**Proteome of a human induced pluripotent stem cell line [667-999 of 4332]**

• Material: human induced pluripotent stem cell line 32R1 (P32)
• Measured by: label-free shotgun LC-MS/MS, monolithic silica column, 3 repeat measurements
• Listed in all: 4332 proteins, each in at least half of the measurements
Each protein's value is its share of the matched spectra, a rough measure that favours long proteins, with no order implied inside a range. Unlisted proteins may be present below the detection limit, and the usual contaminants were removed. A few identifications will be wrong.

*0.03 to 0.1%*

| gene | protein id | name |
| --- | --- | --- |
| ACOT7 | O00154 | Cytosolic acyl coenzyme A thioester hydrolase |
| ACOT9 | Q9Y305 | Acyl-coenzyme A thioesterase 9, mitochondrial |
| ACTL6A | O96019 | Actin-like protein 6A |
| ADSL | P30566 | Adenylosuccinate lyase |
| ADSS2 | P30520 | Adenylosuccinate synthetase isozyme 2 |
| AGPS | O00116 | Alkyldihydroxyacetonephosphate synthase, peroxisomal |
| AHSA1 | O95433 | Activator of 90 kDa heat shock protein ATPase homolog 1 |
| AIMP2 | Q13155 | Aminoacyl tRNA synthase complex-interacting multifunctional protein 2 |
| ALDH9A1 | P49189 | 4-trimethylaminobutyraldehyde dehydrogenase |
| ALYREF | Q86V81 | THO complex subunit 4 |
| AP3D1 | O14617 | AP-3 complex subunit delta-1 |
| APOE | P02649 | Apolipoprotein E |
| ARFGEF1 | Q9Y6D6 | Brefeldin A-inhibited guanine nucleotide-exchange protein 1 |
| ARHGAP1 | Q07960 | Rho GTPase-activating protein 1 |
| ARID1A | O14497 | AT-rich interactive domain-containing protein 1A |
| ASS1 | P00966 | Argininosuccinate synthase |
| ATP5F1C | P36542 | ATP synthase F(1) complex subunit gamma, mitochondrial |
| ATP5F1D | P30049 | ATP synthase F(1) complex subunit delta, mitochondrial |
| ATP5PB | P24539 | ATP synthase peripheral stalk subunit b, mitochondrial |
| ATP5PD | O75947 | ATP synthase peripheral stalk subunit d, mitochondrial |
| ATP6V1B2 | P21281 | V-type proton ATPase subunit B, brain isoform |
| BASP1 | P80723 | Brain acid soluble protein 1 |
| BSG | P35613 | Basigin |
| CACYBP | Q9HB71 | Calcyclin-binding protein |
| CAPNS1 | P04632 | Calpain small subunit 1 |
| CAPRIN1 | Q14444 | Caprin-1 |
| CAPZA1 | P52907 | F-actin-capping protein subunit alpha-1 |
| CAPZA2 | P47755 | F-actin-capping protein subunit alpha-2 |
| CBS | P35520 | Cystathionine beta-synthase |
| CDC37 | Q16543 | Hsp90 co-chaperone Cdc37 |
| CDC73 | Q6P1J9 | Parafibromin |
| CDH1 | P12830 | Cadherin-1 |
| CNN2 | Q99439 | Calponin-2 |
| COPE | O14579 | Coatomer subunit epsilon |
| COPS4 | Q9BT78 | COP9 signalosome complex subunit 4 |
| COTL1 | Q14019 | Coactosin-like protein |
| CPNE1 | Q99829 | Copine-1 |
| CPNE3 | O75131 | Copine-3 |
| CPSF2 | Q9P2I0 | Cleavage and polyadenylation specificity factor subunit 2 |
| CSNK2A1 | P68400 | Casein kinase II subunit alpha |
| CSTF3 | Q12996 | Cleavage stimulation factor subunit 3 |
| CTTN | Q14247 | Src substrate cortactin |
| CUL1 | Q13616 | Cullin-1 |
| CUL3 | Q13618 | Cullin-3 |
| CYP51A1 | Q16850 | Lanosterol 14-alpha demethylase |
| DCTN1 | Q14203 | Dynactin subunit 1 |
| DCTN2 | Q13561 | Dynactin subunit 2 |
| DDX50 | Q9BQ39 | ATP-dependent RNA helicase DDX50 |
| DEK | P35659 | Protein DEK |
| DHCR24 | Q15392 | Delta(24)-sterol reductase |
| DHX36 | Q9H2U1 | ATP-dependent DNA/RNA helicase DHX36 |
| DKC1 | O60832 | H/ACA ribonucleoprotein complex subunit DKC1 |
| DLAT | P10515 | Dihydrolipoyllysine-residue acetyltransferase component of pyruvate dehydrogenase complex, mitochondrial |
| DNM2 | P50570 | Dynamin-2 |
| DNMT1 | P26358 | DNA (cytosine-5)-methyltransferase 1 |
| DRG1 | Q9Y295 | Developmentally-regulated GTP-binding protein 1 |
| DYNC1LI1 | Q9Y6G9 | Cytoplasmic dynein 1 light intermediate chain 1 |
| ECHS1 | P30084 | Enoyl-CoA hydratase, mitochondrial |
| EEF1B2 | P24534 | Elongation factor 1-beta |
| EIF2S2 | P20042 | Eukaryotic translation initiation factor 2 subunit 2 |
| EIF5 | P55010 | Eukaryotic translation initiation factor 5 |
| ELAVL1 | Q15717 | ELAV-like protein 1 |
| EMD | P50402 | Emerin |
| ENAH | Q8N8S7 | Protein enabled homolog |
| ENO2 | P09104 | Gamma-enolase |
| EPCAM | P16422 | Epithelial cell adhesion molecule |
| EPPK1 | P58107 | Epiplakin |
| ERP44 | Q9BS26 | Endoplasmic reticulum resident protein 44 |
| ETFA | P13804 | Electron transfer flavoprotein subunit alpha, mitochondrial |
| EXOSC10 | Q01780 | Exosome complex component 10 |
| FAM98B | Q52LJ0 | Protein FAM98B |
| FEN1 | P39748 | Flap endonuclease 1 |
| FERMT2 | Q96AC1 | Fermitin family homolog 2 |
| FH | P07954 | Fumarate hydratase, mitochondrial |
| FKBP10 | Q96AY3 | Peptidyl-prolyl cis-trans isomerase FKBP10 |
| FLNC | Q14315 | Filamin-C |
| FLOT2 | Q14254 | Flotillin-2 |
| FTSJ3 | Q8IY81 | pre-rRNA 2'-O-ribose RNA methyltransferase FTSJ3 |
| G3BP2 | Q9UN86 | Ras GTPase-activating protein-binding protein 2 |
| G6PD | P11413 | Glucose-6-phosphate 1-dehydrogenase |
| GEMIN5 | Q8TEQ6 | Gem-associated protein 5 |
| GLDC | P23378 | Glycine dehydrogenase (decarboxylating), mitochondrial |
| GLUD1 | P00367 | Glutamate dehydrogenase 1, mitochondrial |
| GPC4 | O75487 | Glypican-4 |
| GPD2 | P43304 | Glycerol-3-phosphate dehydrogenase, mitochondrial |
| GTF3C1 | Q12789 | General transcription factor 3C polypeptide 1 |
| GTPBP4 | Q9BZE4 | GTP-binding protein 4 |
| HACD3 | Q9P035 | Very-long-chain (3R)-3-hydroxyacyl-CoA dehydratase 3 |
| HADHB | P55084 | Trifunctional enzyme subunit beta, mitochondrial |
| HARS1 | P12081 | Histidine--tRNA ligase, cytoplasmic |
| HAT1 | O14929 | Histone acetyltransferase type B catalytic subunit |
| HDAC1 | Q13547 | Histone deacetylase 1 |
| HDAC2 | Q92769 | Histone deacetylase 2 |
| HECTD1 | Q9ULT8 | E3 ubiquitin-protein ligase HECTD1 |
| HELLS | Q9NRZ9 | Lymphoid-specific helicase |
| HNRNPDL | O14979 | Heterogeneous nuclear ribonucleoprotein D-like |
| HNRNPH3 | P31942 | Heterogeneous nuclear ribonucleoprotein H3 |
| HPRT1 | P00492 | Hypoxanthine-guanine phosphoribosyltransferase |
| HSD17B12 | Q53GQ0 | Very-long-chain 3-oxoacyl-CoA reductase |
| IARS2 | Q9NSE4 | Isoleucine--tRNA ligase, mitochondrial |
| IGF2BP2 | Q9Y6M1 | Insulin-like growth factor 2 mRNA-binding protein 2 |
| IGFBP2 | P18065 | Insulin-like growth factor-binding protein 2 |
| LAP3 | P28838 | Cytosol aminopeptidase |
| LAS1L | Q9Y4W2 | Ribosomal biogenesis protein LAS1L |
| LMNA | P02545 | Prelamin-A/C |
| LRRC40 | Q9H9A6 | Leucine-rich repeat-containing protein 40 |
| LRRC59 | Q96AG4 | Leucine-rich repeat-containing protein 59 |
| MAGED2 | Q9UNF1 | Melanoma-associated antigen D2 |
| MARCKS | P29966 | Myristoylated alanine-rich C-kinase substrate |
| MCTS1 | Q9ULC4 | Malignant T-cell-amplified sequence 1 |
| MTA3 | Q9BTC8 | Metastasis-associated protein MTA3 |
| MYL12A | P19105 | Myosin regulatory light chain 12A |
| MYO6 | Q9UM54 | Unconventional myosin-VI |
| NACC1 | Q96RE7 | Nucleus accumbens-associated protein 1 |
| NDUFS3 | O75489 | NADH dehydrogenase [ubiquinone] iron-sulfur protein 3, mitochondrial |
| NHERF1 | O14745 | Na(+)/H(+) exchange regulatory cofactor NHE-RF1 |
| NIFK | Q9BYG3 | MKI67 FHA domain-interacting nucleolar phosphoprotein |
| NMT1 | P30419 | Glycylpeptide N-tetradecanoyltransferase 1 |
| NOL6 | Q9H6R4 | Nucleolar protein 6 |
| NSDHL | Q15738 | Sterol-4-alpha-carboxylate 3-dehydrogenase, decarboxylating |
| NT5DC1 | Q5TFE4 | 5'-nucleotidase domain-containing protein 1 |
| NT5DC2 | Q9H857 | 5'-nucleotidase domain-containing protein 2 |
| NUP160 | Q12769 | Nuclear pore complex protein Nup160 |
| NUP214 | P35658 | Nuclear pore complex protein Nup214 |
| NUP50 | Q9UKX7 | Nuclear pore complex protein Nup50 |
| OAT | P04181 | Ornithine aminotransferase, mitochondrial |
| OGDH | Q02218 | 2-oxoglutarate dehydrogenase complex component E1 |
| OTUB1 | Q96FW1 | Ubiquitin thioesterase OTUB1 |
| PAFAH1B1 | P43034 | Platelet-activating factor acetylhydrolase IB subunit beta |
| PAFAH1B3 | Q15102 | Platelet-activating factor acetylhydrolase IB subunit alpha1 |
| PES1 | O00541 | Pescadillo homolog |
| PFKM | P08237 | ATP-dependent 6-phosphofructokinase, muscle type |
| PGM1 | P36871 | Phosphoglucomutase-1 |
| PLAA | Q9Y263 | Phospholipase A-2-activating protein |
| PNN | Q9H307 | Pinin |
| PNP | P00491 | Purine nucleoside phosphorylase |
| POGZ | Q7Z3K3 | Pogo transposable element with ZNF domain |
| POLR2B | P30876 | DNA-directed RNA polymerase II subunit RPB2 |
| PPAT | Q06203 | Amidophosphoribosyltransferase |
| PPP2CA | P67775 | Serine/threonine-protein phosphatase 2A catalytic subunit alpha isoform |
| PRDX3 | P30048 | Thioredoxin-dependent peroxide reductase, mitochondrial |
| PREP | P48147 | Prolyl endopeptidase |
| PRPF31 | Q8WWY3 | U4/U6 small nuclear ribonucleoprotein Prp31 |
| PRPF40A | O75400 | Pre-mRNA-processing factor 40 homolog A |
| PRPF6 | O94906 | Pre-mRNA-processing factor 6 |
| PRRC2C | Q9Y520 | Protein PRRC2C |
| PSMB2 | P49721 | Proteasome subunit beta type-2 |
| PSMB3 | P49720 | Proteasome subunit beta type-3 |
| PSMB4 | P28070 | Proteasome subunit beta type-4 |
| PSMB5 | P28074 | Proteasome subunit beta type-5 |
| PSMB6 | P28072 | Proteasome subunit beta type-6 |
| PSMD8 | P48556 | 26S proteasome non-ATPase regulatory subunit 8 |
| PSME1 | Q06323 | Proteasome activator complex subunit 1 |
| PSPC1 | Q8WXF1 | Paraspeckle component 1 |
| PTGES3 | Q15185 | Prostaglandin E synthase 3 |
| PUM3 | Q15397 | Pumilio homolog 3 |
| PYGB | P11216 | Glycogen phosphorylase, brain form |
| RAB11B | Q15907 | Ras-related protein Rab-11B |
| RAD21 | O60216 | Double-strand-break repair protein rad21 homolog |
| RALY | Q9UKM9 | RNA-binding protein Raly |
| RANBP1 | P43487 | Ran-specific GTPase-activating protein |
| RBM12 | Q9NTZ6 | RNA-binding protein 12 |
| RBM4 | Q9BWF3 | RNA-binding protein 4 |
| RCN1 | Q15293 | Reticulocalbin-1 |
| RECQL | P46063 | ATP-dependent DNA helicase Q1 |
| RPL11 | P62913 | Large ribosomal subunit protein uL5 |
| RPL18A | Q02543 | Large ribosomal subunit protein eL20 |
| RPL23A | P62750 | Large ribosomal subunit protein uL23 |
| RPLP2 | P05387 | Large ribosomal subunit protein P2 |
| RPS13 | P62277 | Small ribosomal subunit protein uS15 |
| RPS14 | P62263 | Small ribosomal subunit protein uS11 |
| RPS15 | P62841 | Small ribosomal subunit protein uS19 |
| RPS18 | P62269 | Small ribosomal subunit protein uS13 |
| RPS19 | P39019 | Small ribosomal subunit protein eS19 |
| RPS21 | P63220 | Small ribosomal subunit protein eS21 |
| RPS23 | P62266 | Small ribosomal subunit protein uS12 |
| RPS26 | P62854 | Small ribosomal subunit protein eS26 |
| SAMHD1 | Q9Y3Z3 | Deoxynucleoside triphosphate triphosphohydrolase SAMHD1 |
| SAR1A | Q9NR31 | Small COPII coat GTPase SAR1A |
| SDHA | P31040 | Succinate dehydrogenase [ubiquinone] flavoprotein subunit, mitochondrial |
| SEC23B | Q15437 | Protein transport protein Sec23B |
| SEC31A | O94979 | Protein transport protein Sec31A |
| SEPTIN11 | Q9NVA2 | Septin-11 |
| SEPTIN2 | Q15019 | Septin-2 |
| SEPTIN7 | Q16181 | Septin-7 |
| SF1 | Q15637 | Splicing factor 1 |
| SIN3A | Q96ST3 | Paired amphipathic helix protein Sin3a |
| SLC16A1 | P53985 | Monocarboxylate transporter 1 |
| SLC25A3 | Q00325 | Solute carrier family 25 member 3 |
| SMARCA1 | P28370 | SWI/SNF-related matrix-associated actin-dependent regulator of chromatin subfamily A member 1 |
| SNRPA1 | P09661 | U2 small nuclear ribonucleoprotein A' |
| SNRPB | P14678 | Small nuclear ribonucleoprotein-associated proteins B and B' |
| SNRPD1 | P62314 | Small nuclear ribonucleoprotein Sm D1 |
| SNRPE | P62304 | Small nuclear ribonucleoprotein E |
| SNX2 | O60749 | Sorting nexin-2 |
| SON | P18583 | Protein SON |
| SRM | P19623 | Spermidine synthase |
| SRP14 | P37108 | Signal recognition particle 14 kDa protein |
| SRP54 | P61011 | Signal recognition particle subunit SRP54 |
| SRP68 | Q9UHB9 | Signal recognition particle subunit SRP68 |
| SRSF10 | O75494 | Serine/arginine-rich splicing factor 10 |
| SRSF3 | P84103 | Serine/arginine-rich splicing factor 3 |
| SRSF6 | Q13247 | Serine/arginine-rich splicing factor 6 |
| STMN1 | P16949 | Stathmin |
| TAGLN | Q01995 | Transgelin |
| TBL3 | Q12788 | Transducin beta-like protein 3 |
| TCEA1 | P23193 | Transcription elongation factor A protein 1 |
| TCOF1 | Q13428 | Treacle protein |
| TIMM44 | O43615 | Mitochondrial import inner membrane translocase subunit TIM44 |
| TJP2 | Q9UDY2 | Tight junction protein 2 |
| TOMM40 | O96008 | Mitochondrial import receptor subunit TOM40 homolog |
| TOMM70 | O94826 | Mitochondrial import receptor subunit TOM70 |
| TPM4 | P67936 | Tropomyosin alpha-4 chain |
| TRA2B | P62995 | Transformer-2 protein homolog beta |
| TRIM24 | O15164 | Transcription intermediary factor 1-alpha |
| TRMT10C | Q7L0Y3 | tRNA methyltransferase 10 homolog C |
| TUBB3 | Q13509 | Tubulin beta-3 chain |
| TUBB4B | P68371 | Tubulin beta-4B chain |
| TXNDC5 | Q8NBS9 | Thioredoxin domain-containing protein 5 |
| TXNL1 | O43396 | Thioredoxin-like protein 1 |
| TXNRD1 | Q16881 | Thioredoxin reductase 1, cytoplasmic |
| U2SURP | O15042 | U2 snRNP-associated SURP motif-containing protein |
| UBA6 | A0AVT1 | Ubiquitin-like modifier-activating enzyme 6 |
| UBE2L3 | P68036 | Ubiquitin-conjugating enzyme E2 L3 |
| UBE2N | P61088 | Ubiquitin-conjugating enzyme E2 N |
| UBTF | P17480 | Nucleolar transcription factor 1 |
| USP10 | Q14694 | Ubiquitin carboxyl-terminal hydrolase 10 |
| USP39 | Q53GS9 | Ubiquitin carboxyl-terminal hydrolase 39 |
| WDR36 | Q8NI36 | WD repeat-containing protein 36 |
| YWHAB | P31946 | 14-3-3 protein beta/alpha |
| ZNF638 | Q14966 | Zinc finger protein 638 |
| ZYX | Q15942 | Zyxin |

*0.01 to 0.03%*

| gene | accession | protein |
| --- | --- | --- |
| ACADVL | P49748 | Very long-chain specific acyl-CoA dehydrogenase, mitochondrial |
| ACSL4 | O60488 | Long-chain-fatty-acid--CoA ligase 4 |
| ACTR1A | P61163 | Alpha-centractin |
| AHNAK | Q09666 | Neuroblast differentiation-associated protein AHNAK |
| AIMP1 | Q12904 | Aminoacyl tRNA synthase complex-interacting multifunctional protein 1 |
| ALDH1B1 | P30837 | Aldehyde dehydrogenase X, mitochondrial |
| ALDH4A1 | P30038 | Delta-1-pyrroline-5-carboxylate dehydrogenase, mitochondrial |
| ALDH6A1 | Q02252 | Methylmalonate-semialdehyde/malonate-semialdehyde dehydrogenase [acylating], mitochondrial |
| AP2A2 | O94973 | AP-2 complex subunit alpha-2 |
| AP2M1 | Q96CW1 | AP-2 complex subunit mu |
| AP3B1 | O00203 | AP-3 complex subunit beta-1 |
| ARHGEF2 | Q92974 | Rho guanine nucleotide exchange factor 2 |
| ARID3B | Q8IVW6 | AT-rich interactive domain-containing protein 3B |
| ARMT1 | Q9H993 | Damage-control phosphatase ARMT1 |
| BZW2 | Q9Y6E2 | eIF5-mimic protein 1 |
| CBX1 | P83916 | Chromobox protein homolog 1 |
| CKMT1A | P12532 | Creatine kinase U-type, mitochondrial |
| CORO1B | Q9BR76 | Coronin-1B |
| CPSF6 | Q16630 | Cleavage and polyadenylation specificity factor subunit 6 |
| CRKL | P46109 | Crk-like protein |
| CUL4A | Q13619 | Cullin-4A |
| CXADR | P78310 | Coxsackievirus and adenovirus receptor |
| CYFIP1 | Q7L576 | Cytoplasmic FMR1-interacting protein 1 |
| DAZAP1 | Q96EP5 | DAZ-associated protein 1 |
| DDX47 | Q9H0S4 | Probable ATP-dependent RNA helicase DDX47 |
| DIS3 | Q9Y2L1 | Exosome complex exonuclease RRP44 |
| DNAJA2 | O60884 | DnaJ homolog subfamily A member 2 |
| EIF2A | Q9BY44 | Eukaryotic translation initiation factor 2A |
| EIF3F | O00303 | Eukaryotic translation initiation factor 3 subunit F |
| EIF3G | O75821 | Eukaryotic translation initiation factor 3 subunit G |
| EMC1 | Q8N766 | ER membrane protein complex subunit 1 |
| ERLIN2 | O94905 | Erlin-2 |
| ERO1A | Q96HE7 | ERO1-like protein alpha |
| ESRP1 | Q6NXG1 | Epithelial splicing regulatory protein 1 |
| FARSA | Q9Y285 | Phenylalanine--tRNA ligase alpha subunit |
| FKBP3 | Q00688 | Peptidyl-prolyl cis-trans isomerase FKBP3 |
| FKBP5 | Q13451 | Peptidyl-prolyl cis-trans isomerase FKBP5 |
| GET3 | O43681 | ATPase GET3 |
| GLOD4 | Q9HC38 | Glyoxalase domain-containing protein 4 |
| GNL3 | Q9BVP2 | Guanine nucleotide-binding protein-like 3 |
| GNPDA1 | P46926 | Glucosamine-6-phosphate deaminase 1 |
| GOLGB1 | Q14789 | Golgin subfamily B member 1 |
| GSPT1 | P15170 | Eukaryotic peptide chain release factor GTP-binding subunit ERF3A |
| GTPBP1 | O00178 | GTP-binding protein 1 |
| H2AZ1 | P0C0S5 | Histone H2A.Z |
| HSPB1 | P04792 | Heat shock protein beta-1 |
| HTATSF1 | O43719 | 17S U2 SnRNP complex component HTATSF1 |
| IPO11 | Q9UI26 | Importin-11 |
| ITGB1 | P05556 | Integrin beta-1 |
| KIF2C | Q99661 | Kinesin-like protein KIF2C |
| KLC1 | Q07866 | Kinesin light chain 1 |
| LASP1 | Q14847 | LIM and SH3 domain protein 1 |
| LMAN1 | P49257 | Protein ERGIC-53 |
| LPCAT1 | Q8NF37 | Lysophosphatidylcholine acyltransferase 1 |
| LRP1 | Q07954 | Prolow-density lipoprotein receptor-related protein 1 |
| LYPLA1 | O75608 | Acyl-protein thioesterase 1 |
| MAGOH | P61326 | Protein mago nashi homolog |
| MOGS | Q13724 | Mannosyl-oligosaccharide glucosidase |
| MTHFD1L | Q6UB35 | Monofunctional C1-tetrahydrofolate synthase, mitochondrial |
| NAE1 | Q13564 | NEDD8-activating enzyme E1 regulatory subunit |
| NCAPG | Q9BPX3 | Condensin complex subunit 3 |
| NOLC1 | Q14978 | Nucleolar and coiled-body phosphoprotein 1 |
| NUDT5 | Q9UKK9 | ADP-sugar pyrophosphatase |
| NUP153 | P49790 | Nuclear pore complex protein Nup153 |
| NUP210 | Q8TEM1 | Nuclear pore membrane glycoprotein 210 |
| PBRM1 | Q86U86 | Protein polybromo-1 |
| PDS5A | Q29RF7 | Sister chromatid cohesion protein PDS5 homolog A |
| POU5F1 | Q01860 | POU domain, class 5, transcription factor 1 |
| PPP2R2A | P63151 | Serine/threonine-protein phosphatase 2A 55 kDa regulatory subunit B alpha isoform |
| PRPSAP2 | O60256 | Phosphoribosyl pyrophosphate synthase-associated protein 2 |
| PSMA3 | P25788 | Proteasome subunit alpha type-3 |
| PSMB7 | Q99436 | Proteasome subunit beta type-7 |
| PSMD14 | O00487 | 26S proteasome non-ATPase regulatory subunit 14 |
| PTPA | Q15257 | Serine/threonine-protein phosphatase 2A activator |
| PUS7 | Q96PZ0 | Pseudouridylate synthase 7 homolog |
| RBM28 | Q9NW13 | RNA-binding protein 28 |
| RFC2 | P35250 | Replication factor C subunit 2 |
| RPL26 | P61254 | Large ribosomal subunit protein uL24 |
| RPL28 | P46779 | Large ribosomal subunit protein eL28 |
| SACM1L | Q9NTJ5 | Phosphatidylinositol-3-phosphatase SAC1 |
| SAMM50 | Q9Y512 | Sorting and assembly machinery component 50 homolog |
| SCFD1 | Q8WVM8 | Sec1 family domain-containing protein 1 |
| SIRT1 | Q96EB6 | NAD-dependent protein deacetylase sirtuin-1 |
| SMARCD1 | Q96GM5 | SWI/SNF-related matrix-associated actin-dependent regulator of chromatin subfamily D member 1 |
| SRI | P30626 | Sorcin |
| SRRM1 | Q8IYB3 | Serine/arginine repetitive matrix protein 1 |
| SRSF7 | Q16629 | Serine/arginine-rich splicing factor 7 |
| ST13P5 | Q8NFI4 | Putative protein FAM10A5 |
| STAT1 | P42224 | Signal transducer and activator of transcription 1-alpha/beta |
| STAT3 | P40763 | Signal transducer and activator of transcription 3 |
| SYNE2 | Q8WXH0 | Nesprin-2 |
| THOC2 | Q8NI27 | THO complex subunit 2 |
| TMOD3 | Q9NYL9 | Tropomodulin-3 |
| TPX2 | Q9ULW0 | Targeting protein for Xklp2 |
| TUBA1A | Q71U36 | Tubulin alpha-1A chain |
| UBA3 | Q8TBC4 | NEDD8-activating enzyme E1 catalytic subunit |
| UBE2O | Q9C0C9 | (E3-independent) E2 ubiquitin-conjugating enzyme |
| VDAC3 | Q9Y277 | Non-selective voltage-gated ion channel VDAC3 |
| VRTN | Q9H8Y1 | Vertnin |
| WDR3 | Q9UNX4 | WD repeat-containing protein 3 |
| WDR75 | Q8IWA0 | WD repeat-containing protein 75 |